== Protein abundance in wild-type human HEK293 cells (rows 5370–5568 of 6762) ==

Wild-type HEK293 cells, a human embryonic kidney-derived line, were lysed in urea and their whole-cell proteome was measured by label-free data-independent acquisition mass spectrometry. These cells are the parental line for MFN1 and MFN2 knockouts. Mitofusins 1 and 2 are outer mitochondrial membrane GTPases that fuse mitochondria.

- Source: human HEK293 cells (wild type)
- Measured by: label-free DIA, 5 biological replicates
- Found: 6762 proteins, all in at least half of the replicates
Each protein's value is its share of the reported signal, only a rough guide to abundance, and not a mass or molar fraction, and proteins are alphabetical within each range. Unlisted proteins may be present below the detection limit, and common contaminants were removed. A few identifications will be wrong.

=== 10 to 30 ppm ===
gene name,protein id,protein name
ABCC5,O15440,ATP-binding cassette sub-family C member 5
AGO1,Q9UL18,Protein argonaute-1
AGPAT3,Q9NRZ7,1-acyl-sn-glycerol-3-phosphate acyltransferase gamma
AKT3,Q9Y243,RAC-gamma serine/threonine-protein kinase
ANKRD40,Q6AI12,Ankyrin repeat domain-containing protein 40
APPL2,Q8NEU8,DCC-interacting protein 13-beta
ARHGAP21,Q5T5U3,Rho GTPase-activating protein 21
ARMCX3,Q9UH62,Armadillo repeat-containing X-linked protein 3
ARSB,P15848,Arylsulfatase B
ARVCF,O00192,Splicing regulator ARVCF
ATP11B,Q9Y2G3,Phospholipid-transporting ATPase IF
ATPAF2,Q8N5M1,ATP synthase mitochondrial F1 complex assembly factor 2
BAP1,Q92560,Ubiquitin carboxyl-terminal hydrolase BAP1
BPGM,P07738,Bisphosphoglycerate mutase
BRMS1,Q9HCU9,Breast cancer metastasis-suppressor 1
BST2,Q10589,Bone marrow stromal antigen 2
BTN2A1,Q7KYR7,Butyrophilin subfamily 2 member A1
C11orf68,Q9H3H3,UPF0696 protein C11orf68
C15orf61,A6NNL5,Uncharacterized protein C15orf61
C19orf25,Q9UFG5,UPF0449 protein C19orf25
C1orf159,Q96HA4,Uncharacterized protein C1orf159
CALCOCO1,Q9P1Z2,Calcium-binding and coiled-coil domain-containing protein 1
CALCOCO2,Q13137,Calcium-binding and coiled-coil domain-containing protein 2
CCDC138,Q96M89,Coiled-coil domain-containing protein 138
CCDC8,Q9H0W5,Coiled-coil domain-containing protein 8
CCDC91,Q7Z6B0,Coiled-coil domain-containing protein 91
CCNL1,Q9UK58,Cyclin-L1
CEBPA,P49715,CCAAT/enhancer-binding protein alpha
CEMIP2,Q9UHN6,Cell surface hyaluronidase CEMIP2
CENPU,Q71F23,Centromere protein U
CIBAR1,A1XBS5,CBY1-interacting BAR domain-containing protein 1
CMIP,Q8IY22,C-Maf-inducing protein
CNNM2,Q9H8M5,Metal transporter CNNM2
CNPY4,Q8N129,Protein canopy homolog 4
COBL,O75128,Protein cordon-bleu
COMMD9,Q9P000,COMM domain-containing protein 9
COX17,Q14061,Cytochrome c oxidase copper chaperone
CRAT,P43155,Carnitine O-acetyltransferase
DDX59,Q5T1V6,Probable ATP-dependent RNA helicase DDX59
DGCR8,Q8WYQ5,Microprocessor complex subunit DGCR8
DGLUCY,Q7Z3D6,"D-glutamate cyclase, mitochondrial"
DIP2A,Q14689,Disco-interacting protein 2 homolog A
DMXL1,Q9Y485,DmX-like protein 1
DSN1,Q9H410,Kinetochore-associated protein DSN1 homolog
DUS2,Q9NX74,tRNA-dihydrouridine(20) synthase [NAD(P)+]-like
DVL1,O14640,Segment polarity protein dishevelled homolog DVL-1
DVL3,Q92997,Segment polarity protein dishevelled homolog DVL-3
DYNC2I2,Q96EX3,Cytoplasmic dynein 2 intermediate chain 2
EEF2K,O00418,Eukaryotic elongation factor 2 kinase
EGFR,P00533,Epidermal growth factor receptor
ELF1,P32519,ETS-related transcription factor Elf-1
EMSY,Q7Z589,BRCA2-interacting transcriptional repressor EMSY
EPHA4,P54764,Ephrin type-A receptor 4
ERAP2,Q6P179,Endoplasmic reticulum aminopeptidase 2
ERCC4,Q92889,DNA repair endonuclease XPF
EXOG,Q9Y2C4,"Nuclease EXOG, mitochondrial"
EYA3,Q99504,Protein phosphatase EYA3
EYA4,O95677,Protein phosphatase EYA4
FAM204A,Q9H8W3,Protein FAM204A
FBRS,Q9HAH7,Probable fibrosin-1
FBXL12,Q9NXK8,F-box/LRR-repeat protein 12
FBXO5,Q9UKT4,F-box only protein 5
FEM1B,Q9UK73,Protein fem-1 homolog B
FKBP15,Q5T1M5,FK506-binding protein 15
FOXO3,O43524,Forkhead box protein O3
FOXP4,Q8IVH2,Forkhead box protein P4
FPGS,Q05932,"Folylpolyglutamate synthase, mitochondrial"
FTL,P02792,Ferritin light chain
FUT11,Q495W5,GDP-fucose protein O-fucosyltransferase 4
FYTTD1,Q96QD9,UAP56-interacting factor
GDAP2,Q9NXN4,Ganglioside-induced differentiation-associated protein 2
GFOD1,Q9NXC2,Glucose-fructose oxidoreductase domain-containing protein 1
GMCL1,Q96IK5,Germ cell-less protein-like 1
GSTA4,O15217,Glutathione S-transferase A4
HDAC7,Q8WUI4,Histone deacetylase 7
HDDC3,Q8N4P3,"Guanosine-3',5'-bis(diphosphate) 3'-pyrophosphohydrolase MESH1"
HELB,Q8NG08,DNA helicase B
HMBOX1,Q6NT76,Homeobox-containing protein 1
HSPA2,P54652,Heat shock-related 70 kDa protein 2
ING4,Q9UNL4,Inhibitor of growth protein 4
ITFG1,Q8TB96,T-cell immunomodulatory protein
ITGB5,P18084,Integrin beta-5
JARID2,Q92833,Protein Jumonji
KDM4B,O94953,Lysine-specific demethylase 4B
KIAA1191,Q96A73,Putative monooxygenase p33MONOX
KIRREL1,Q96J84,Kin of IRRE-like protein 1
KLHL13,Q9P2N7,Kelch-like protein 13
KLHL42,Q9P2K6,Kelch-like protein 42
L3MBTL2,Q969R5,Lethal(3)malignant brain tumor-like protein 2
LAMB2,P55268,Laminin subunit beta-2
LRCH2,Q5VUJ6,Leucine-rich repeat and calponin homology domain-containing protein 2
LRCH4,O75427,Leucine-rich repeat and calponin homology domain-containing protein 4
LRP1,Q07954,Prolow-density lipoprotein receptor-related protein 1
MAN2C1,Q9NTJ4,Alpha-mannosidase 2C1
MCM10,Q7L590,Protein MCM10 homolog
MED22,Q15528,Mediator of RNA polymerase II transcription subunit 22
MED30,Q96HR3,Mediator of RNA polymerase II transcription subunit 30
METTL14,Q9HCE5,N(6)-adenosine-methyltransferase non-catalytic subunit METTL14
MITD1,Q8WV92,MIT domain-containing protein 1
MLLT3,P42568,Protein AF-9
MPDU1,O75352,Mannose-P-dolichol utilization defect 1 protein
MRM2,Q9UI43,"rRNA methyltransferase 2, mitochondrial"
MSL1,Q68DK7,Male-specific lethal 1 homolog
MTCL2,O94964,Microtubule cross-linking factor 2
MTERF4,Q7Z6M4,"Transcription termination factor 4, mitochondrial"
NDOR1,Q9UHB4,NADPH-dependent diflavin oxidoreductase 1
NFKB1,P19838,Nuclear factor NF-kappa-B p105 subunit
NFKBIE,O00221,NF-kappa-B inhibitor epsilon
NSUN3,Q9H649,"tRNA (cytosine(34)-C(5))-methyltransferase, mitochondrial"
NUBPL,Q8TB37,Iron-sulfur cluster transfer protein NUBPL
OBI1,Q5W0B1,ORC ubiquitin ligase 1
OPTN,Q96CV9,Optineurin
OSBPL6,Q9BZF3,Oxysterol-binding protein-related protein 6
OTUD4,Q01804,OTU domain-containing protein 4
PACS1,Q6VY07,Phosphofurin acidic cluster sorting protein 1
PANK2,Q9BZ23,"Pantothenate kinase 2, mitochondrial"
PARL,Q9H300,"Presenilin-associated rhomboid-like protein, mitochondrial"
PEX7,O00628,Peroxisomal targeting signal 2 receptor
PHF2,O75151,Lysine-specific demethylase PHF2
PIGX,Q8TBF5,"GPI alpha-1,4-mannosyltransferase I, stabilizing subunit"
PITX1,P78337,Pituitary homeobox 1
PLA2G15,Q8NCC3,Lysosomal phospholipase A and acyltransferase
PLCD3,Q8N3E9,"1-phosphatidylinositol 4,5-bisphosphate phosphodiesterase delta-3"
PLEKHF2,Q9H8W4,Pleckstrin homology domain-containing family F member 2
PLXNA2,O75051,Plexin-A2
PNPLA2,Q96AD5,Patatin-like phospholipase domain-containing protein 2
POLR1H,Q9P1U0,DNA-directed RNA polymerase I subunit RPA12
POM121C,A8CG34,Nuclear envelope pore membrane protein POM 121C
PPM1L,Q5SGD2,Protein phosphatase 1L
PRXL2B,Q8TBF2,Prostamide/prostaglandin F synthase
RAB24,Q969Q5,Ras-related protein Rab-24
RABL2A/RABL2B,Q9UBK7,Rab-like protein 2A
RAPH1,Q70E73,Ras-associated and pleckstrin homology domains-containing protein 1
RASA1,P20936,Ras GTPase-activating protein 1
RB1,P06400,Retinoblastoma-associated protein
RBM45,Q8IUH3,RNA-binding protein 45
RERE,Q9P2R6,Arginine-glutamic acid dipeptide repeats protein
RFLNB,Q8N5W9,Refilin-B
RNASEH1,O60930,Ribonuclease H1
RNF126,Q9BV68,E3 ubiquitin-protein ligase RNF126
RNF25,Q96BH1,E3 ubiquitin-protein ligase RNF25
RUFY3,Q7L099,Protein RUFY3
SAP30L,Q9HAJ7,Histone deacetylase complex subunit SAP30L
SDHC,Q99643,"Succinate dehydrogenase cytochrome b560 subunit, mitochondrial"
SDR39U1,Q9NRG7,Epimerase family protein SDR39U1
SELENOH,Q8IZQ5,Selenoprotein H
SETX,Q7Z333,Probable helicase senataxin
SGPP1,Q9BX95,Sphingosine-1-phosphate phosphatase 1
SMG7,Q92540,Nonsense-mediated mRNA decay factor SMG7
SPAST,Q9UBP0,Spastin
SPINT2,O43291,Kunitz-type protease inhibitor 2
STEAP2,Q8NFT2,Metalloreductase STEAP2
STK11IP,Q8N1F8,Serine/threonine-protein kinase 11-interacting protein
STK3,Q13188,Serine/threonine-protein kinase 3
STOM,P27105,Stomatin
STX2,P32856,Syntaxin-2
SUFU,Q9UMX1,Suppressor of fused homolog
SUPT20H,Q8NEM7,Transcription factor SPT20 homolog
SYNRG,Q9UMZ2,Synergin gamma
TAB3,Q8N5C8,TGF-beta-activated kinase 1 and MAP3K7-binding protein 3
TADA2B,Q86TJ2,Transcriptional adapter 2-beta
TAX1BP1,Q86VP1,Tax1-binding protein 1
TBCEL,Q5QJ74,Tubulin-specific chaperone cofactor E-like protein
TCEAL4,Q96EI5,Transcription elongation factor A protein-like 4
TJAP1,Q5JTD0,Tight junction-associated protein 1
TMEM223,A0PJW6,Transmembrane protein 223
TOM1L2,Q6ZVM7,TOM1-like protein 2
TPRG1L,Q5T0D9,Tumor protein p63-regulated gene 1-like protein
TRAPPC2L,Q9UL33,Trafficking protein particle complex subunit 2-like protein
TRIO,O75962,Triple functional domain protein
TRMT10A,Q8TBZ6,tRNA methyltransferase 10 homolog A
TTC21B,Q7Z4L5,Tetratricopeptide repeat protein 21B
TTF1,Q15361,Transcription termination factor 1
TUSC2,O75896,Tumor suppressor candidate 2
TXNDC16,Q9P2K2,Thioredoxin domain-containing protein 16
UAP1L1,Q3KQV9,UDP-N-acetylhexosamine pyrophosphorylase-like protein 1
UBAC1,Q9BSL1,Ubiquitin-associated domain-containing protein 1
UBE2G1,P62253,Ubiquitin-conjugating enzyme E2 G1
UBP1,Q9NZI7,Upstream-binding protein 1
UGCG,Q16739,Ceramide glucosyltransferase
USP46,P62068,Ubiquitin carboxyl-terminal hydrolase 46
UVRAG,Q9P2Y5,UV radiation resistance-associated gene protein
VIPAS39,Q9H9C1,Spermatogenesis-defective protein 39 homolog
VTI1A,Q96AJ9,Vesicle transport through interaction with t-SNAREs homolog 1A
WDR89,Q96FK6,WD repeat-containing protein 89
WDSUB1,Q8N9V3,"WD repeat, SAM and U-box domain-containing protein 1"
WNT5A,P41221,Protein Wnt-5a
XPC,Q01831,DNA repair protein complementing XP-C cells
ZBTB21,Q9ULJ3,Zinc finger and BTB domain-containing protein 21
ZFYVE19,Q96K21,Abscission/NoCut checkpoint regulator
ZGPAT,Q8N5A5,Zinc finger CCCH-type with G patch domain-containing protein
ZKSCAN1,P17029,Zinc finger protein with KRAB and SCAN domains 1
ZNF131,P52739,Zinc finger protein 131
ZNF503,Q96F45,Zinc finger protein 503
ZNF512B,Q96KM6,Zinc finger protein 512B
ZNF580,Q9UK33,Zinc finger protein 580
ZNF609,O15014,Zinc finger protein 609
ZNF629,Q9UEG4,Zinc finger protein 629
ZNF8,P17098,Zinc finger protein 8